Epha2 (Ephrin type-A receptor 2), Mus musculus

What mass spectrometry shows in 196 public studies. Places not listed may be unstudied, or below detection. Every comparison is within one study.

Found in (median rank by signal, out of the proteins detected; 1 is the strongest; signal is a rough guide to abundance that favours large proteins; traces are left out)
lung adenocarcinoma cells | no. 300 of 5500 (1 study)
podocytes | no. 380 of 7400 (1 study)
KP-1 cells | no. 280 of 3600 (1 study)
KPK cells | no. 310 of 3700 (1 study)
hepatoma cells | no. 600 of 8600 (1 study)
LLC cells | no. 580 of 5500 (1 study)
MH22a cells | no. 630 of 6300 (1 study)
tenocytes | no. 660 of 6200 (1 study)
pancreatic cancer cells | no. 800 of 7100 (1 study)
lens fiber cells | no. 570 of 2300 (1 study)
TtT/GF cells | no. 560 of 2000 (1 study)
CLU177 cells | no. 820 of 4100 (1 study)
ML-1 cells | no. 1200 of 7000 (1 study)
RIL-175 cells | no. 690 of 1900 (1 study)
C2C12 cells | no. 1300 of 6100 (2 studies, 790 to 1700)
pancreatic cancer organoids | no. 1200 of 5100 (1 study)
lung tumor-derived cells | no. 720 of 1800 (1 study)
CT26 cells | no. 780 of 2100 (1 study)
MPC3 cells | no. 860 of 2500 (1 study)
primary myoblasts | no. 1200 of 5000 (2 studies, 720 to 1700)
tendon | no. 850 of 2300 (1 study)
mIMCD-3 cells | no. 1300 of 5100 (2 studies, 1200 to 1500)
muscle stem cells | no. 1600 of 6900 (1 study)
lung fibroblasts | no. 1800 of 7100 (1 study)
embryonic fibroblasts | no. 1500 of 5300 (24 studies, middle half 1300 to 2000)
pericytes | no. 1500 of 5000 (1 study)
small cell lung cancer cells | no. 1600 of 5700 (1 study)
embryonic stem cells | no. 1600 of 5000 (24 studies, middle half 1200 to 2000)
E0771 cells | no. 1800 of 6000 (1 study)
Hepa 1-6 cells | no. 1800 of 6100 (2 studies, 1000 to 2700)
fibroblasts | no. 1900 of 6400 (2 studies, 1800 to 2100)
Pfa1 cells | no. 1600 of 4100 (1 study)
NIH-3T3 cells | no. 1900 of 5300 (6 studies, 580 to 3700)
MutuDC cells | no. 2100 of 6400 (1 study)
MEF cells | no. 1900 of 5100 (1 study)
pluripotent stem cells | no. 2200 of 7000 (1 study)
hepatocytes | no. 2200 of 7100 (2 studies, 2200 to 2300)
lens | no. 1500 of 3100 (2 studies, 890 to 2100)
cortical astrocytes | no. 2200 of 6500 (1 study)
calvarial osteoblasts | no. 2000 of 4800 (1 study)
posterior presomitic mesoderm | no. 2400 of 7400 (1 study)
liver sinusoidal endothelial cells | no. 2300 of 6500 (1 study)
C2C12 myotubes | no. 2100 of 5400 (2 studies, 1700 to 2600)
mammary tumor cells | no. 1500 of 2700 (1 study)
iKras PDAC cells | no. 2100 of 5100 (1 study)
spinal cord neural stem cells | no. 2200 of 5400 (1 study)
Pfa1 embryonic fibroblasts | no. 1300 of 1900 (1 study)
anterior presomitic mesoderm | no. 2600 of 7500 (1 study)
kidney medullary cells | no. 2000 of 4200 (1 study)
lineage-negative bone marrow cells | no. 2000 of 4000 (1 study)
Y1 cells | no. 2000 of 3400 (1 study)
AML12 cells | no. 2200 of 4100 (3 studies, 1200 to 2400)
gastruloids | no. 2500 of 5000 (1 study)
peritoneal macrophages | no. 3000 of 6800 (1 study)
colon epithelial cells | no. 3100 of 6800 (3 studies, 550 to 4600)
small intestine | no. 3100 of 6900 (1 study)
CGR8 cells | no. 3000 of 6000 (1 study)
kidney glomerulus | no. 3600 of 8800 (1 study)
glomeruli | no. 3800 of 9700 (1 study)
spermatogonia | no. 3000 of 5900 (2 studies, 2300 to 3800)
lung | no. 3300 of 6800 (8 studies, middle half 3000 to 3600)
Th2 cells | no. 3400 of 7100 (1 study)
LM3 cells | no. 3100 of 5800 (1 study)
sciatic nerve | no. 3500 of 6700 (2 studies, 2200 to 4900)
intestinal organoids | no. 3000 of 4600 (1 study)
AML cells | no. 3400 of 5600 (1 study)
somites | no. 4000 of 7500 (1 study)
bEnd.3 cells | no. 3400 of 5300 (2 studies)
kidney | no. 4000 of 6700 (2 studies, 3400 to 4500)
embryo | no. 3700 of 5700 (1 study)
brown adipose tissue | no. 4500 of 7900 (1 study)
subcutaneous adipose tissue | no. 4700 of 8700 (1 study)
visceral adipose tissue | no. 4900 of 8700 (1 study)
CD8+ T cells | no. 4800 of 7700 (1 study)
liver | no. 5000 of 7700 (6 studies, 3500 to 6000)
microglia | no. 5000 of 7400 (3 studies, 3100 to 5900)
stomach | no. 5200 of 7700 (2 studies, 4800 to 5600)
retina | no. 5300 of 7700 (1 study)

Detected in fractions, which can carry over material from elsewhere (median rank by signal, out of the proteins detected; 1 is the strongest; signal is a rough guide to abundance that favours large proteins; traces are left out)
pancreatic cancer cells, cell surface | no. 12 of 590 (1 study)
HCA1 hepatocellular carcinoma cells, extracellular vesicles | no. 37 of 560 (1 study)
E0771 LM2 cells, plasma membrane | no. 96 of 3300 (1 study)
keratinocytes, culture medium | no. 39 of 330 (1 study)
embryonic stem cells, cell surface | no. 73 of 1000 (1 study)
4T1 cells, small extracellular vesicles | no. 130 of 3300 (2 studies, 85 to 180)
K7M2 cells, extracellular vesicles | no. 84 of 700 (1 study)
4T1 cells, microvesicles | no. 79 of 460 (1 study)
striatum, synaptosomes | no. 360 of 7800 (1 study)
cultured cancer cell lines, extracellular vesicles | no. 160 of 1400 (1 study)
dermal microvascular endothelial cells, extracellular vesicles | no. 270 of 3300 (1 study)
TKE2 cells, extracellular vesicles | no. 170 of 1200 (1 study)
embryonic fibroblasts, cell surface | no. 160 of 970 (2 studies, 9 to 310)
4T1 cells, big extracellular vesicles | no. 130 of 620 (1 study)
67NR cells, extracellular vesicles | no. 130 of 510 (1 study)
4T1 cells, extracellular vesicles | no. 250 of 1100 (1 study)
9091 pancreatic cancer cells, culture medium | no. 400 of 2700 (1 study)
embryonic fibroblasts, membranes | no. 580 of 3700 (1 study)
small intestinal epithelial cells, membranes | no. 830 of 6400 (1 study)
MC3T3-E1 cells, matrix vesicles | no. 450 of 1600 (1 study)
8661 pancreatic cancer cells, culture medium | no. 570 of 2600 (1 study)
stem cells, chromatin | no. 910 of 4600 (1 study)
hepatic stellate cells, membranes | no. 840 of 3900 (1 study)
lung, extracellular vesicles | no. 840 of 3600 (1 study)
mesothelial cells, membranes | no. 1300 of 6000 (1 study)
C2C12 cells, cytoplasm | no. 1500 of 6900 (1 study)
brain endothelial cells, extracellular vesicles | no. 1300 of 4900 (1 study)
bone marrow, membranes | no. 2000 of 8500 (1 study)

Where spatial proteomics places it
plasma membrane | E14TG2a cells

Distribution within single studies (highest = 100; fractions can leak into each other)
sciatic nerve 100, paw skin 55, dorsal root ganglion 3
posterior presomitic mesoderm 100, anterior presomitic mesoderm 76, somites 33
fractions of 4T1 cells: small extracellular vesicles 100, motile vesicles 56, blebbisomes 37, large extracellular vesicles 15, down to 2800 g pellet 6

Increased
TLR9 ligand added vs none, in wild-type B cells stimulated with anti-IgM and anti-CD40 — splenic CD23+ B cells from mice, purified and stimulated in vitro — 4.9× (n=4)
TLR9 ligand added vs none, in Rock1 knockout B cells stimulated with anti-IgM and anti-CD40 — splenic CD23+ B cells from mice, purified and stimulated in vitro — 5.3× (n=4)
sorafenib vs DMSO — C2C12 mouse myotubes — 2.8× (n=3)
ZNG1 mutant vs wild type, both with Beng50 — cultured mouse cells with mutant ZNG1 vs cultured mouse cells with wild-type ZNG1 — 1.6× (n=4)
CYLD-deficient vs wild-type, day 3 of reprogramming — mouse embryonic fibroblasts and early iPSC colonies during reprogramming with Yamanaka factors — 1.5× (n=3)
6 h of epiblast-like cell induction vs untreated — mouse embryonic stem cells (E14TG2a) differentiated towards epiblast-like cells — 2.2× (n=4)
24 h of epiblast-like cell induction vs untreated — mouse embryonic stem cells (E14TG2a) differentiated towards epiblast-like cells — 2.1× (n=4)
serum/LIF steady state vs 2iL ground state — mouse E14Tg2a embryonic stem cells — 2.6× (n=3)
epiblast-like stem cells (72 h) vs 2iL ground state — mouse E14Tg2a embryonic stem cells — 2.8× (n=3)
2iL to serum/LIF for 1 day vs 2iL — mouse E14Tg2a embryonic stem cells — 4.1× (n=3)
2iL to serum/LIF for 3 days vs 2iL — mouse E14Tg2a embryonic stem cells — 2.4× (n=3)
2iL to serum/LIF for 7 days vs 2iL — mouse E14Tg2a embryonic stem cells — 2× (n=3)
Elp3 knockout vs control, both with 50 nM rapamycin — mouse EPP2 pancreatic cancer cells with doxycycline-induced Cas9 — 2× (n=5)
50 nM rapamycin (40 h) vs DMSO in Ctu1 knockout cells — mouse EPP2 pancreatic cancer cells with doxycycline-induced Cas9 — 1.7× (n=5)
50 nM rapamycin (40 h) vs DMSO in Elp3 knockout cells — mouse EPP2 pancreatic cancer cells with doxycycline-induced Cas9 — 1.6× (n=5)
72 h vs 0 h — mouse embryonic stem cell-derived gastruloids — 1.6× (n=3)
96 h vs 0 h — mouse embryonic stem cell-derived gastruloids — 2.6× (n=3)
CCDC134 knockout vs control sgRen — Hoxb8-immortalized myeloid progenitors from C57BL/6 mice differentiated into macrophages in culture — 3× (n=4)
Kras G12D induction (doxycycline 24 h) vs uninduced — RNA-crosslinked protein interface fraction (OOPS) of mouse iKras pancreatic ductal adenocarcinoma cells — 2.2× (n=6)
Kras G12D induction (doxycycline 24 h) vs uninduced — organic phase (non-RNA-bound) protein fraction (OOPS) of mouse iKras pancreatic ductal adenocarcinoma cells — 2.9× (n=8)
Kras G12D induction (doxycycline 24 h) vs uninduced — mouse iKras pancreatic ductal adenocarcinoma cells — 2.9× (n=2)
ischemia-reperfusion injury vs sham, both on control diet — kidney of male mice — 5.4× (n=3)
CDAHFD vs regular chow — liver of mice — 1.8× (n=6)
CCl4 vs olive oil control — liver of male C57BL/6 mice — 1.5× (n=3)
hepatocyte Atg7 knockout with p62 S351A vs control — cytoplasmic fraction of livers from 3-month-old C57BL/6 mice — 67×
hepatocyte-specific Atg7 knockout vs control — cytoplasmic fraction of livers from 3-month-old C57BL/6 mice — 73×
high-fat diet vs normal chow diet — liver of mice — 1.5× (n=8)
low arginine vs normal arginine medium, both with DMSO — mouse MBEC4 brain microvascular endothelial cells — 2× (n=3)
low arginine vs normal arginine medium, both with GCN2iB — mouse MBEC4 brain microvascular endothelial cells — 2.4× (n=3)
osmotic stress (sucrose 450 mosm/L, 24 h) vs control medium, both mock transfected — mouse embryonic fibroblast (MEF) cells — 5.4× (n=5)
osmotic stress (sucrose 450 mosm/L, 24 h) vs control medium, both Bpgm knockdown — mouse embryonic fibroblast (MEF) cells — 5.1× (n=5)
bafilomycin A1 vs mock — MutuDC dendritic cell line from mouse — 1.6× (n=3)
cycloheximide vs control — mouse NIH/3T3 fibroblasts — 1.7× (n=4)
Erk1 R84S vs wild-type Erk1, day 3 — NIH3T3 mouse fibroblast stable clones expressing human Erk1 — 1.9× (n=3)
cerulein-induced acute pancreatitis vs sham — pancreas of mice — quantified only in AP (n=6)

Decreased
trametinib plus nintedanib (3 days) vs untreated — secreted proteins in concentrated culture supernatant of mouse 9091 pancreatic cancer cells — 7.2× (n=3)
trametinib plus nintedanib (7 days) vs untreated — secreted proteins in concentrated culture supernatant of mouse 9091 pancreatic cancer cells — 8.7× (n=3)
methyl beta-cyclodextrin (24 h) vs vehicle — membrane fraction of bone marrow cells from INR leukemic mice cultured ex vivo — 1.5× (n=3)
C. rodentium-attached vs non-attached cells, wild-type infection at 6 dpi — EpCAM+ colonic epithelial cells sorted from distal colon of C57BL/6 mice — 1.5× (n=3)
C. rodentium-attached vs non-attached cells, CRM12 infection at 6 dpi — EpCAM+ colonic epithelial cells sorted from distal colon of C57BL/6 mice — 1.5× (n=3)
cycloheximide vs none, during 4.5 h anti-CD3 restimulation, wild type — in vitro activated cytotoxic T lymphocytes from mouse, maintained in IL-2 — 3.6× (n=4)
day 3 vs day 0 of reprogramming, wild-type — mouse embryonic fibroblasts and early iPSC colonies during reprogramming with Yamanaka factors — 3.1× (n=3)
day 3 vs day 0 of reprogramming, CYLD-deficient — mouse embryonic fibroblasts and early iPSC colonies during reprogramming with Yamanaka factors — 2.3× (n=3)
72 h of epiblast-like cell induction vs untreated — mouse embryonic stem cells (E14TG2a) differentiated towards epiblast-like cells — 1.7× (n=4)
2i + LIF medium vs serum + LIF medium — 46C mouse embryonic stem cells — 1.6× (n=2)
hypoxia (2% O2, 7 days) vs normoxia (20% O2) — mouse E14 embryonic stem cells cultured without feeders — 2× (n=2)
48 h vs 0 h — mouse embryonic stem cell-derived gastruloids — 2.1× (n=3)
120 h vs 0 h — mouse embryonic stem cell-derived gastruloids — 2.9× (n=3)
0.3 µM remdesivir plus 6 µM ivermectin vs infected DMSO control — mouse H2.35 liver epithelial cells — 2.3× (n=3)
10 µM remdesivir vs infected DMSO control — mouse H2.35 liver epithelial cells — 2.2× (n=3)
remdesivir plus ivermectin vs 0.3 µM remdesivir alone, both infected — mouse H2.35 liver epithelial cells — 3.7× (n=3)
differentiated enterocyte-like state (Wnt inhibition with IWP-2) vs crypt-like state (Wnt stimulation with CHIR99021) — mini-gut organoids grown from mouse Lgr5+ intestinal stem cells in Matrigel — 6.7× (n=3)
differentiated (Wnt inhibition, IWP-2) vs crypt-like (Wnt stimulation, CHIR99021) — mini-gut organoids grown in Matrigel from mouse Lgr5+ intestinal stem cells — 5.3× (n=3)
Foxn1 overexpression vs GFP control, both in normoxia — cultured mouse keratinocytes co-cultured with dermal fibroblasts — 2.3×
NPLC0393 vs no NPLC0393, both with CCl4 — liver of male C57BL/6 mice — 1.6× (n=3)
tirapazamine-resistant subline (kept in 5 µM tirapazamine) vs parental line — mouse MH22a hepatoma cells — 1.6× (n=3)
APP NL-G-F knock-in vs wild type, 6 months old — CD11b-positive microglia isolated from cerebrum of mice — 1.5× (n=3)
APP NL-G-F knock-in vs wild type, 12 months old — CD11b-positive microglia isolated from cerebrum of mice — 2.1× (n=3)
day 3 vs day 1 after plating, Erk1 R84H — NIH3T3 mouse fibroblast stable clones expressing human Erk1 — 1.7× (n=3)
ERK inhibitor (24 h) vs DMSO — primary myoblasts isolated from mouse gastrocnemius muscle and expanded in culture — 2.4× (n=3)
cligosiban vs vehicle gel, both with imiquimod — back skin of adult mice — 1.8× (n=6)
anti-IL-17RA antibody vs vehicle gel, both with imiquimod — back skin of adult mice — 1.8× (n=6)
retinoic acid (36 h) vs untreated — in vitro cultured undifferentiated spermatogonia from mouse testis — 2.8× (n=3)

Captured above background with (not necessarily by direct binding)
FZD4-BioID pull-down vs GFP-BioID pull-down — streptavidin pull-downs of V5-FZD4-BioID from mouse bEnd.3 brain endothelial cells vs streptavidin pull-downs of GFP-BioID from mouse bEnd.3 brain endothelial cells — 4.9× (n=2)
BACE1-BirA (24 h biotin) vs sham-transfected control (48 h biotin) — streptavidin pull-downs from mouse HT-22 hippocampal cells — quantified only in BACE1-BirA 24 h (n=3)
BACE1-BirA (48 h biotin) vs sham-transfected control (48 h biotin) — streptavidin pull-downs from mouse HT-22 hippocampal cells — quantified only in BACE1-BirA 48 h (n=3)
3XFLAG-YAP pull-down vs 3XFLAG-Ruby pull-down — anti-FLAG pull-downs from conditionally immortalized mouse podocytes (hsMPs) expressing 3XFLAG-tagged protein — quantified only in YAP bait (n=5)

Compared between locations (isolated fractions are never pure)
big EVs vs small EVs — Mus musculus 4T1 cells — 1.6× lower (n=3)
MoVes vs small EVs — extracellular vesicles from mouse 4T1 breast cancer cells — 1.6× lower (n=3)
MoVes vs large EVs — extracellular vesicles from mouse 4T1 breast cancer cells — 3.3× higher (n=3)

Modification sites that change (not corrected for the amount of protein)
S374 phosphorylation (Q03145): full-length Fgfr2 overexpression vs GFP — mouse NMuMG mammary epithelial cells stably expressing the indicated construct — 1.8× lower (n=4)
S374 phosphorylation (Q03145): Fgfr2 lacking exon 18 overexpression vs GFP — mouse NMuMG mammary epithelial cells stably expressing the indicated construct — quantified only in GFP control (n=4)
S571 phosphorylation (Q03145): pilocarpine-induced status epilepticus vs mock treatment, both 24 h after, diazepam given to both — hippocampus of adult male C57BL/6N mice — 2× higher (n=4)
S571 phosphorylation (Q03145): day 3 vs day 1 after plating, Erk1 R84H — mouse NIH3T3 cell clones stably expressing human Erk1 — 2.3× lower (n=3)
S893 phosphorylation (Q03145): 30 min of epiblast-like cell induction vs untreated — mouse embryonic stem cells (E14TG2a) differentiated towards epiblast-like cells — 8.9× higher (n=4)
S893 phosphorylation (Q03145): 1 h of epiblast-like cell induction vs untreated — mouse embryonic stem cells (E14TG2a) differentiated towards epiblast-like cells — 8.8× higher (n=4)
S893 phosphorylation (Q03145): 4OHT induction of cRAF-ErT2 (2 h) vs non-induced, both with DMSO — Erk1-knockout, Erk2-null mouse embryonic stem cells expressing analogue-sensitive Erk2 Q103A and inducible cRAF-ErT2 — 3.9× higher (n=3)
S893 phosphorylation (Q03145): day 3 vs day 1 after plating, Erk1 R84H — mouse NIH3T3 cell clones stably expressing human Erk1 — 6.6× lower (n=3)
S893 phosphorylation (Q03145): Fgfr2 lacking exon 18 fused to Bicc1 vs full-length Fgfr2 fused to Bicc1 — mouse NMuMG mammary epithelial cells stably expressing the indicated construct — 2.5× lower (n=3)
S898 phosphorylation (Q03145): 30 min of epiblast-like cell induction vs untreated — mouse embryonic stem cells (E14TG2a) differentiated towards epiblast-like cells — 7.7× higher (n=4)
S898 phosphorylation (Q03145): 4OHT induction of cRAF-ErT2 (2 h) vs non-induced, both with DMSO — Erk1-knockout, Erk2-null mouse embryonic stem cells expressing analogue-sensitive Erk2 Q103A and inducible cRAF-ErT2 — 3.8× higher (n=3)
S898 phosphorylation (Q03145): 1-NM-PP1 vs DMSO pretreatment, both with 4OHT induction — Erk1-knockout, Erk2-null mouse embryonic stem cells expressing analogue-sensitive Erk2 Q103A and inducible cRAF-ErT2 — 1.9× lower (n=3)
S898 phosphorylation (UID98364): 1 Gy X-rays vs unirradiated, 4 h after irradiation — mouse IB10 embryonic stem cells — 2.2× higher (n=6)
S898 phosphorylation (Q03145): full-length Fgfr2 overexpression vs GFP — mouse NMuMG mammary epithelial cells stably expressing the indicated construct — 2.4× higher (n=4)
S900 phosphorylation (Q03145): etoposide (0.5 µM, 4 h) vs untreated — mouse embryonic stem cells grown in SILAC medium — 1.5× higher (n=2)
S900 phosphorylation (Q03145): 4OHT induction of cRAF-ErT2 (2 h) vs non-induced, both with DMSO — Erk1-knockout, Erk2-null mouse embryonic stem cells expressing analogue-sensitive Erk2 Q103A and inducible cRAF-ErT2 — 2.3× higher (n=3)
S900 phosphorylation (UID98365): 0.1 Gy X-rays vs unirradiated, 0.5 h after irradiation — mouse IB10 embryonic stem cells — 1.9× higher (n=6)
S900 phosphorylation (Q03145): full-length Fgfr2 overexpression vs GFP — mouse NMuMG mammary epithelial cells stably expressing the indicated construct — quantified only in Fgfr2-FL (n=4)
S900 phosphorylation (Q03145): Fgfr2 lacking exon 18 overexpression vs GFP — mouse NMuMG mammary epithelial cells stably expressing the indicated construct — quantified only in Fgfr2-dE18 (n=4)
S902 phosphorylation (Q03145): etoposide (0.5 µM, 4 h) vs untreated — mouse embryonic stem cells grown in SILAC medium — 1.6× higher (n=2)
S902 phosphorylation (Q03145): 4OHT induction of cRAF-ErT2 (2 h) vs non-induced, both with DMSO — Erk1-knockout, Erk2-null mouse embryonic stem cells expressing analogue-sensitive Erk2 Q103A and inducible cRAF-ErT2 — 3.9× higher (n=3)
S902 phosphorylation (Q03145): 1-NM-PP1 vs DMSO pretreatment, both with 4OHT induction — Erk1-knockout, Erk2-null mouse embryonic stem cells expressing analogue-sensitive Erk2 Q103A and inducible cRAF-ErT2 — 1.7× lower (n=3)
S902 phosphorylation (UID98366): 0.1 Gy X-rays vs unirradiated, 0.5 h after irradiation — mouse IB10 embryonic stem cells — 1.7× higher (n=6)
S902 phosphorylation (UID98366): 1 Gy X-rays vs unirradiated, 4 h after irradiation — mouse IB10 embryonic stem cells — 1.6× higher (n=6)
S902 phosphorylation (Q03145): full-length Fgfr2 overexpression vs GFP — mouse NMuMG mammary epithelial cells stably expressing the indicated construct — 5.5× higher (n=4)
S902 phosphorylation (Q03145): Fgfr2 lacking exon 18 overexpression vs GFP — mouse NMuMG mammary epithelial cells stably expressing the indicated construct — 3.2× higher (n=4)
S941 phosphorylation (Q03145): HBSS starvation (1 h) vs fed DMEM, in ULK1-re-expressing cells — ULK1/ULK2 double knockout mouse embryonic fibroblasts — 1.6× higher (n=5)
S941 phosphorylation (Q03145): Fgfr2 lacking exon 18 vs full-length Fgfr2 — mouse NMuMG mammary epithelial cells stably expressing the indicated construct — 1.8× lower (n=4)
S941 phosphorylation (Q03145): Fgfr2 lacking exon 18 fused to Bicc1 vs full-length Fgfr2 fused to Bicc1 — mouse NMuMG mammary epithelial cells stably expressing the indicated construct — 2.1× lower (n=3)
T899 phosphorylation (Q03145): 4OHT induction of cRAF-ErT2 (2 h) vs non-induced, both with DMSO — Erk1-knockout, Erk2-null mouse embryonic stem cells expressing analogue-sensitive Erk2 Q103A and inducible cRAF-ErT2 — 2.5× higher (n=3)
Y595 phosphorylation (Q03145): Fgfr2 lacking exon 18 overexpression vs GFP — mouse NMuMG mammary epithelial cells stably expressing the indicated construct — 1.6× higher (n=4)
Y629 phosphotyrosine (Q03145): Fgfr2 lacking exon 18 vs full-length Fgfr2 — mouse NMuMG mammary epithelial cells stably expressing the indicated construct — 4.6× lower (n=3)
Y773 phosphorylation (Q03145): etoposide (0.5 µM, 4 h) vs untreated — mouse embryonic stem cells grown in SILAC medium — 1.7× lower (n=2)
Y773 phosphorylation (Q03145): Fgfr2 lacking exon 18 overexpression vs GFP — mouse NMuMG mammary epithelial cells stably expressing the indicated construct — 1.8× higher (n=4)
Y773 phosphotyrosine (Q03145): Fgfr2 lacking exon 18 vs full-length Fgfr2 — mouse NMuMG mammary epithelial cells stably expressing the indicated construct — 1.8× lower (n=3)
Y792 phosphotyrosine (Q03145): Fgfr2 lacking exon 18 vs full-length Fgfr2 — mouse NMuMG mammary epithelial cells stably expressing the indicated construct — 1.9× higher (n=3)